Annexin (EGM_18018) in Macaca fascicularis

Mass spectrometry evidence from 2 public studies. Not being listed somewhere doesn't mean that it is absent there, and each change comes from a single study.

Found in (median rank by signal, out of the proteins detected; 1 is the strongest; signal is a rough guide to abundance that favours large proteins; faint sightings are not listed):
spinal cord [#940 of 5200 (1 study)]
cerebral cortex [#1300 of 5300 (1 study)]
liver [#2000 of 4300 (1 study)]